**Replisome composition in hydroxyurea-stalled versus untreated S-phase budding yeast**

Replisomes were affinity-purified through GFP-tagged Psf2, a subunit of the GINS part of the CMG helicase, from yeast cells either progressing through S phase or arrested in S phase with hydroxyurea. Hydroxyurea depletes deoxynucleotides by blocking ribonucleotide reductase, which stalls replication forks and activates the replication checkpoint. Comparing the two pull-downs shows how fork stalling alters which proteins stay associated with the helicase.

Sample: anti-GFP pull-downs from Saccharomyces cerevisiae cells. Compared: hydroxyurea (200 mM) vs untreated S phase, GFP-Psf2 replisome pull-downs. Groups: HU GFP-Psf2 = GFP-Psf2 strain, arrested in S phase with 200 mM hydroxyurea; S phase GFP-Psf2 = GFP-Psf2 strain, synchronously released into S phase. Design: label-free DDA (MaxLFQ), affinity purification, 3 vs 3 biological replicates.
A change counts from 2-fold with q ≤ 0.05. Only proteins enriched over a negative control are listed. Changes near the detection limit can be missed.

Of 1216 proteins tested, 3 were higher and 20 lower in “HU GFP-Psf2” than in “S phase GFP-Psf2”.

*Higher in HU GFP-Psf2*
Small glutamine-rich tetratricopeptide repeat-containing protein 2 (SGT2): 2.6×, 3/3 agree; DNA mismatch repair protein MSH2 (MSH2): 2.6×, 3/3 agree; DNA mismatch repair protein MSH6 (MSH6): 2.4×, 3/3 agree.

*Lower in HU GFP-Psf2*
ATP-dependent DNA helicase RRM3 (RRM3): 5.4×, 3/3 agree; Cell division control protein 45 (CDC45): 4×, 3/3 agree; DNA polymerase epsilon subunit D (DPB4): 3.8×, 3/3 agree; Cell division control protein 53 (CDC53): 3.7×, 3/3 agree; DNA topoisomerase 1 (TOP1): 3.2×, 3/3 agree; RING-box protein HRT1 (HRT1): 3.1×, 3/3 agree; Minichromosome maintenance protein 5 (MCM5): 2.8×, 3/3 agree; Topoisomerase 1-associated factor 1 (TOF1): 2.7×, 3/3 agree; DNA replication licensing factor MCM2 (MCM2): 2.6×, 3/3 agree; FACT complex subunit SPT16 (SPT16): 2.6×, 3/3 agree; DNA replication licensing factor MCM7 (MCM7): 2.4×, 3/3 agree; DNA polymerase alpha subunit B (POL12): 2.4×, 3/3 agree; FACT complex subunit POB3 (POB3): 2.4×, 3/3 agree; Chromosome segregation in meiosis protein 3 (CSM3): 2.3×, 3/3 agree; DNA replication licensing factor MCM6 (MCM6): 2.3×, 3/3 agree; Histone H4 (HHF1): 2.3×, 3/3 agree; DNA replication licensing factor MCM4 (MCM4): 2.1×, 3/3 agree.
DNA polymerase epsilon catalytic subunit A (POL2): 2.1×, 3/3 agree; DNA polymerase alpha catalytic subunit A (POL1): 2.1×, 3/3 agree; Suppressor of kinetochore protein 1 (SKP1): 2×, 3/3 agree.

Core replisome proteins, including MCM subunits, Cdc45, Tof1/Csm3, polymerases α and ε and the FACT chaperone, are recovered at roughly two- to fourfold lower levels from stalled forks, in line with fewer helicases being purified rather than loss of a single subcomplex. The mismatch repair proteins Msh2 and Msh6 are modestly higher with stalled replisomes.